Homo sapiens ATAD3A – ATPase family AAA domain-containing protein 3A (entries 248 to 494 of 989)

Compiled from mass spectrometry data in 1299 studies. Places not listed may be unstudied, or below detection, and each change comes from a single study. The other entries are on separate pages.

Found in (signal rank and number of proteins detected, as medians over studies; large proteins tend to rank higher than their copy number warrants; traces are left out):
- AGS cells: rank 880 of 5300 (3 studies, 820 to 1100)
- BLM cells: rank 1100 of 7700 (1 study)
- NUGC-4 cells: rank 590 of 2300 (1 study)
- OCI-AML3 cells: rank 870 of 5100 (2 studies, 600 to 1100)
- MCF10A cells: rank 820 of 4500 (10 studies, middle half 610 to 1000)
- Huh1 cells: rank 930 of 5900 (2 studies, 880 to 990)
- SK-N-BE(2)-C cells: rank 840 of 4700 (1 study)
- kidney tubulointerstitium: rank 1000 of 6800 (1 study)
- pancreatic stroma: rank 550 of 2000 (1 study)
- organotypic epidermis: rank 1000 of 6700 (1 study)
- gastric tumor tissue: rank 480 of 1500 (1 study)
- MIA PaCa-2 cells: rank 890 of 5200 (12 studies, middle half 670 to 1100)
- bronchial epithelial cells (Homo sapiens with Severe acute respiratory syndrome-related coronavirus): rank 920 of 5400 (1 study)
- induced pluripotent stem cells: rank 1100 of 7300 (18 studies, middle half 890 to 1600)
- adrenal gland: rank 990 of 6300 (3 studies, 850 to 1800)
- 293T cells: rank 910 of 5400 (2 studies, 910 to 920)
- RMG-1 cells: rank 630 of 2500 (1 study)
- HSMM-C3 cells: rank 810 of 4100 (1 study)
- glioblastoma stem cells: rank 620 of 2500 (1 study)
- sensorimotor cortex: rank 710 of 3200 (1 study)
- cerebral organoids: rank 980 of 6100 (6 studies, 480 to 2700)
- bronchial epithelial cells (Homo sapiens with Severe acute respiratory syndrome coronavirus 2): rank 920 of 5400 (1 study)
- HEK293T cells (Homo sapiens with Human immunodeficiency virus 1): rank 360 of 800 (1 study)
- MM.1S cells: rank 950 of 5600 (8 studies, middle half 520 to 1400)
- colon organoids: rank 930 of 5400 (2 studies, 830 to 1000)
- CHLA-266 cells: rank 660 of 2700 (1 study)
- glioblastoma primary cells: rank 710 of 3200 (1 study)
- left atrium: rank 920 of 5300 (1 study)
- LS180 cells: rank 1300 of 11000 (1 study)
- DAOY cells: rank 990 of 5900 (2 studies, 500 to 1500)
- bronchial epithelial cells: rank 780 of 3600 (2 studies, 690 to 860)
- 92-1 cells: rank 700 of 2900 (1 study)
- HPNE cells: rank 910 of 4900 (1 study)
- middle temporal gyrus: rank 740 of 3200 (1 study)
- MRC-5 cells: rank 890 of 4700 (2 studies, 650 to 1100)
- SK-N-BE(2) cells: rank 1100 of 6800 (2 studies, 910 to 1200)
- Hep3B2.1-7 cells: rank 1100 of 6600 (1 study)
- esophagus: rank 1000 of 5900 (2 studies, 970 to 1000)
- CHME3 cells: rank 800 of 3800 (1 study)
- Calu-3 cells: rank 1100 of 7400 (2 studies)
- AML cells: rank 1000 of 5800 (4 studies, 860 to 2900)
- Jurkat cells: rank 1000 of 6300 (16 studies, middle half 790 to 1400)
- low-grade serous ovarian carcinoma cell lines: rank 970 of 5500 (1 study)
- A549 cells (Homo sapiens with Human adenovirus C serotype 5): rank 990 of 5600 (1 study)
- Tig120 fibroblasts: rank 780 of 3500 (1 study)
- iPSC-derived macrophages: rank 960 of 5300 (3 studies, 860 to 1700)
- JHOC-5 cells: rank 1100 of 6900 (2 studies, 830 to 1400)
- C1R cells: rank 630 of 2200 (1 study)
- U2OS cells: rank 980 of 5400 (17 studies, middle half 820 to 2000)
- LM3 cells: rank 970 of 5300 (1 study)
- MO3.13 cells: rank 660 of 2400 (2 studies, 350 to 960)
- NCI-H838 cells: rank 750 of 3100 (1 study)
- peripheral blood mononuclear cells: rank 1000 of 6100 (4 studies, 610 to 2000)
- left ventricle: rank 950 of 5000 (5 studies, 700 to 1800)
- KURAMOCHI cells: rank 950 of 5100 (1 study)
- MNT-1 cells: rank 1000 of 5800 (2 studies, 970 to 1100)
- Purkinje cells: rank 780 of 3400 (1 study)
- DLD-1 cells: rank 870 of 4200 (8 studies, middle half 740 to 1200)
- OCI-AML2 cells: rank 1000 of 6100 (1 study)
- U251 cells: rank 990 of 5400 (3 studies, 980 to 1200)
- SNU-387 cells: rank 1100 of 6300 (2 studies, 740 to 1400)
- AML blasts: rank 1000 of 5800 (2 studies, 800 to 1300)
- SET-2 cells: rank 1000 of 5900 (1 study)
- colorectal adenoma: rank 980 of 5200 (2 studies, 950 to 1000)
- podocytes: rank 700 of 2700 (2 studies, 470 to 930)
- Huh7 cells (Homo sapiens with Severe acute respiratory syndrome coronavirus 2): rank 1000 of 5900 (2 studies, 980 to 1100)
- gingival fibroblasts (Homo sapiens with Human alphaherpesvirus 1): rank 980 of 5200 (1 study)
- metastatic pancreatic ductal adenocarcinoma tumor: rank 1100 of 7000 (1 study)
- cardiac microtissue: rank 790 of 3300 (1 study)
- HFF-1 cells: rank 940 of 4700 (4 studies, 630 to 1700)
- QBI-293 cells: rank 1100 of 7000 (1 study)
- tonsil: rank 980 of 5000 (1 study)
- T24 cells: rank 910 of 4400 (4 studies, 470 to 1400)
- granulosa cells: rank 880 of 4000 (4 studies, 740 to 1300)
- BPH1 cells: rank 550 of 1600 (1 study)
- activated CD4+ T cells: rank 820 of 3400 (1 study)
- synovial fibroblasts: rank 1100 of 6000 (1 study)
- HPAF-II cells: rank 870 of 3800 (2 studies, 650 to 1100)
- A549 cells (Homo sapiens with Simian adenovirus Y25 with Severe acute respiratory syndrome coronavirus 2): rank 1100 of 6400 (1 study)
- iPSC-derived endothelial cells: rank 1200 of 6700 (1 study)
- iPSC-derived retinal pigment epithelium: rank 1200 of 7600 (1 study)
- colorectal tumor: rank 1000 of 5100 (4 studies, 820 to 1900)
- SK-BR-3 cells: rank 1100 of 5600 (3 studies, 740 to 2300)
- bronchoalveolar lavage fluid: rank 960 of 4600 (1 study)
- NB4 cells: rank 1000 of 4900 (2 studies, 470 to 1500)
- H1299 cells: rank 1200 of 7300 (3 studies, 830 to 1200)
- WM239A cells: rank 1200 of 7200 (1 study)
- HAP1 cells: rank 1200 of 7000 (12 studies, middle half 720 to 1800)
- MEL202 R625G-DEG cells: rank 1300 of 7900 (1 study)
- WM-266-4 cells: rank 710 of 2500 (1 study)
- gingival epithelial cells: rank 480 of 1100 (1 study)
- H4 neuroglioma cells: rank 850 of 3500 (1 study)
- EBC-1 cells: rank 1000 of 5000 (2 studies, 800 to 1200)
- AMO-1 cells: rank 910 of 3900 (2 studies, 600 to 1200)
- pancreatic neuroendocrine neoplasm: rank 1200 of 7000 (1 study)
- Huh7 cells (Homo sapiens with Zika virus): rank 620 of 1800 (1 study)
- 2102Ep cells: rank 820 of 3200 (1 study)
- K029A cells: rank 1200 of 6600 (1 study)
- SK-MEL-2 cells: rank 1200 of 6600 (1 study)
- naive pluripotent stem cells: rank 950 of 4300 (1 study)
- pancreatic tumor: rank 1300 of 7600 (3 studies, 1200 to 2600)
- LP-1 cells: rank 1300 of 8100 (1 study)
- pancreatic stellate cells: rank 950 of 4200 (1 study)
- H9 embryonic stem cells: rank 980 of 4600 (1 study)
- mesenchymal stem cells: rank 1200 of 6300 (3 studies, 730 to 1200)
- meibomian gland carcinoma cells: rank 900 of 3800 (1 study)
- BT40 cells: rank 1000 of 4600 (1 study)
- dermal fibroblasts: rank 1100 of 5700 (9 studies, middle half 920 to 1400)
- HUVEC: rank 1200 of 6300 (6 studies, 280 to 1900)
- 786-O cells: rank 590 of 1600 (3 studies, 340 to 1100)
- primary hepatocytes: rank 1100 of 5400 (2 studies)
- Calu-3 cells (Homo sapiens with Severe acute respiratory syndrome coronavirus 2): rank 1300 of 7400 (4 studies, 880 to 1900)
- cancer-associated fibroblasts: rank 1200 of 6700 (2 studies, 590 to 1800)
- HFF cells infected with parasites (Toxoplasma gondii with Homo sapiens): rank 940 of 4000 (1 study)
- OCI cells: rank 800 of 2900 (1 study)
- T cells: rank 930 of 3900 (6 studies, 570 to 1500)
- ChiPS4 cells: rank 930 of 3900 (1 study)
- transplanted colon organoids: rank 1000 of 4700 (1 study)
- MCF7-TR cells: rank 540 of 1300 (1 study)
- H460 cells: rank 1000 of 4800 (2 studies, 1000 to 1100)
- ARPE-19 cells: rank 1200 of 6600 (2 studies, 940 to 1500)
- LN-229 cells: rank 810 of 2900 (1 study)
- hepatocytes: rank 920 of 3700 (4 studies, 600 to 1500)
- HEK293T cells (Homo sapiens with Human immunodeficiency virus 2): rank 430 of 810 (1 study)
- WaGa cells (Homo sapiens with Merkel cell polyomavirus): rank 980 of 4200 (1 study)
- heart: rank 990 of 4200 (3 studies, 740 to 1300)
- OMM2.5 cells: rank 880 of 3400 (1 study)
- NT2-D1 cells: rank 1100 of 4800 (1 study)
- bone marrow: rank 950 of 3800 (2 studies, 710 to 1200)
- pancreatic cancer cells: rank 1200 of 6300 (3 studies, 380 to 1600)
- RD cells (Homo sapiens with Enterovirus A71): rank 780 of 2600 (1 study)
- PeTa cells: rank 930 of 3700 (1 study)
- KM12SM cells: rank 1300 of 6700 (1 study)
- SU-DIPGXIII cells: rank 790 of 2600 (1 study)
- umbilical vein endothelial cells: rank 1000 of 4100 (6 studies, 630 to 1400)
- COR-L24 cells: rank 1400 of 8500 (1 study)
- skin organoid epidermis: rank 1300 of 7100 (1 study)
- iPSC-derived cortical neurons: rank 1200 of 5500 (2 studies, 860 to 1400)
- SCaBER cells: rank 1100 of 5400 (1 study)
- carotid atherosclerotic plaque: rank 1000 of 4400 (1 study)
- LS174T cells: rank 1100 of 4700 (2 studies, 720 to 1400)
- THP-1 cells: rank 1100 of 4800 (15 studies, middle half 880 to 1300)
- bone marrow mesenchymal stromal cells: rank 1100 of 4800 (2 studies, 1000 to 1200)
- induced neurons: rank 1300 of 6700 (4 studies, 630 to 2000)
- NCI-H1975 cells: rank 1200 of 5500 (2 studies, 850 to 1500)
- glioblastoma cells: rank 1300 of 6400 (5 studies, 330 to 2400)
- KM12C cells: rank 1300 of 6800 (1 study)
- intestinal epithelial cell monolayers: rank 1200 of 5500 (1 study)
- pancreas: rank 1200 of 5400 (4 studies, 1100 to 1900)
- A549-hACE2 cells (Homo sapiens with Severe acute respiratory syndrome coronavirus 2): rank 1300 of 6700 (1 study)
- Huh7 xenograft tumor (Homo sapiens with Mus musculus): rank 1100 of 4400 (1 study)
- skin fibroblasts: rank 1000 of 4100 (7 studies, 610 to 1900)
- nasal mucosa: rank 1000 of 4000 (1 study)
- LGG275 astrocytoma cells: rank 1200 of 5300 (1 study)
- Panc-1 cells: rank 1200 of 5900 (7 studies, 460 to 1800)
- HFE145 cells: rank 790 of 2400 (1 study)
- UMRC-2 cells: rank 800 of 2400 (1 study)
- dentate gyrus: rank 1100 of 4900 (1 study)
- H1688 cells: rank 760 of 2200 (1 study)
- chronic lymphocytic leukemia cells: rank 1000 of 3800 (3 studies, 770 to 1000)
- SW1990 cells: rank 1400 of 7000 (1 study)
- cerebral cortex: rank 1200 of 5500 (4 studies, 820 to 1900)
- LX-2 cells: rank 1400 of 7300 (2 studies, 1200 to 1600)
- MDA-MB-231 cells: rank 1100 of 4600 (34 studies, middle half 700 to 1400)
- A549-hACE2 cells: rank 1300 of 6700 (1 study)
- OVSAHO cells: rank 1200 of 5000 (1 study)
- SK-HEP-1 cells: rank 990 of 3600 (1 study)
- hippocampus: rank 1100 of 4100 (4 studies, 1000 to 1700)
- iPS cells: rank 1000 of 3800 (4 studies, 860 to 1200)
- NBL-S cells: rank 1000 of 3900 (1 study)
- liver metastasis: rank 1400 of 7000 (1 study)
- MDA-MB-436 cells: rank 680 of 1600 (1 study)
- colon cancer cells: rank 1300 of 6100 (1 study)
- stem cell-derived islets: rank 1200 of 4700 (1 study)
- SNU-423 cells: rank 1400 of 6600 (1 study)
- astrocytes (Homo sapiens with Human immunodeficiency virus 1 with Severe acute respiratory syndrome coronavirus 2): rank 1300 of 5600 (1 study)
- SUIT-2 cells: rank 840 of 2500 (1 study)
- iPSC-derived midbrain progenitor cells: rank 1400 of 6700 (1 study)
- RPE1 cells: rank 930 of 3000 (5 studies, 540 to 1200)
- colon goblet cells: rank 1400 of 6800 (1 study)
- A549 cells: rank 1300 of 6200 (29 studies, middle half 1000 to 2100)
- THP-1 macrophages: rank 1200 of 4800 (8 studies, middle half 1100 to 1400)
- SW48 cells: rank 990 of 3400 (1 study)
- parietal cortex: rank 1000 of 3700 (1 study)
- HCT-15 cells: rank 1300 of 5900 (2 studies, 480 to 2100)
- iPSC-derived neurons: rank 1400 of 6800 (6 studies, 800 to 3000)
- EGI-1 cells: rank 1300 of 5800 (1 study)
- C-28/I2 cells: rank 1100 of 3800 (1 study)
- HPDE cells: rank 870 of 2500 (1 study)
- HepAD38 cells: rank 1100 of 4400 (1 study)
- N/TERT keratinocytes: rank 1200 of 4700 (1 study)
- skeletal muscle fibers: rank 830 of 2300 (6 studies, 550 to 1800)
- bone marrow mesenchymal stem cells: rank 1100 of 4000 (3 studies, 920 to 2300)
- jejunal enterocytes: rank 1400 of 6200 (1 study)
- skeletal muscle myotubes: rank 1000 of 3400 (2 studies, 850 to 1200)
- Huh7 cells (Homo sapiens with Poliovirus): rank 740 of 1800 (1 study)
- SUM159PT cells: rank 1300 of 5600 (6 studies, 360 to 2700)
- aortic smooth muscle cells: rank 1300 of 5300 (1 study)
- pancreatic tumor epithelium: rank 990 of 3200 (1 study)
- medulloblastoma: rank 1600 of 7700 (2 studies, 1100 to 2100)
- OVCAR-8 cells: rank 1400 of 6300 (2 studies, 970 to 1900)
- prostate tumor xenograft: rank 690 of 1500 (1 study)
- induced regulatory T cells: rank 1100 of 3500 (1 study)
- jejunal enteroids: rank 1500 of 6700 (1 study)
- A431/CCKBR cells: rank 1100 of 3500 (1 study)
- lung tumor: rank 1200 of 4700 (5 studies, 900 to 1900)
- PC-3 and PC-3M cells: rank 930 of 2600 (1 study)
- astrocytes (Homo sapiens with Severe acute respiratory syndrome coronavirus 2): rank 1400 of 5600 (1 study)
- epithelial cells: rank 970 of 2900 (1 study)
- cultured breast cell line: rank 1500 of 6900 (1 study)
- MCF-7 cells: rank 1300 of 5000 (27 studies, middle half 950 to 1800)
- OE33 cells: rank 1200 of 4600 (2 studies, 560 to 1900)
- intracellular in epithelial cells (Pseudomonas aeruginosa with Homo sapiens): rank 1200 of 4200 (1 study)
- type 2 skeletal muscle fibers: rank 800 of 1900 (1 study)
- myotubes: rank 1100 of 3700 (2 studies, 840 to 1400)
- HMy2.C1R cells: rank 1600 of 7700 (1 study)
- kidney endothelial cells: rank 1700 of 8500 (1 study)
- hematopoietic stem cells: rank 1100 of 3500 (1 study)
- H226 cells: rank 1000 of 3100 (1 study)
- pancreatic duct-like organoids: rank 1300 of 5200 (2 studies, 1200 to 1400)
- CFPAC-1 cells: rank 880 of 2300 (1 study)
- LN-18 cells: rank 880 of 2300 (1 study)
- T47D cells: rank 1300 of 4600 (6 studies, 720 to 3700)
- RPTEC/TERT1 cells: rank 960 of 2700 (1 study)
- MKN cells: rank 880 of 2200 (1 study)
- NLF cells: rank 1100 of 3600 (1 study)
- MKL-1 cells (Homo sapiens with Merkel cell polyomavirus): rank 1200 of 3900 (1 study)
- muscle-tendon tissue: rank 1000 of 3000 (1 study)
- breast tumor: rank 1200 of 4100 (5 studies, 780 to 2000)
- HFFF2 cells (Homo sapiens with Human betaherpesvirus 5): rank 1600 of 6800 (1 study)
- HT-1080 cells: rank 1300 of 5000 (5 studies, 980 to 1800)
- colon: rank 1300 of 4400 (6 studies, 1000 to 2400)
- HK-2 cells: rank 1300 of 4600 (2 studies, 990 to 1600)
- placental villi: rank 1100 of 3200 (1 study)
- type 1 skeletal muscle fibers: rank 820 of 1900 (1 study)
- HPAC cells: rank 1200 of 4300 (2 studies, 710 to 1800)
- interventricular septum: rank 1400 of 5400 (1 study)
- colorectal cancer organoids: rank 1300 of 4600 (4 studies, 470 to 2000)
- microglia: rank 1600 of 7200 (1 study)
- SK-MEL-147 cells: rank 1700 of 8000 (1 study)
- hepatocyte spheroids: rank 1100 of 3200 (3 studies, 780 to 1100)
- glioma stem cells: rank 1600 of 7000 (3 studies, 760 to 2400)
- macrophages: rank 1100 of 3600 (2 studies, 590 to 1700)
- Caco-2 cells (Homo sapiens with Severe acute respiratory syndrome coronavirus 2): rank 1400 of 5100 (4 studies, 340 to 1800)
- small intestine epithelium: rank 570 of 890 (1 study)
- dental pulp stem cells: rank 1300 of 4400 (1 study)
- epidermal keratinocytes: rank 1100 of 3400 (2 studies, 970 to 1300)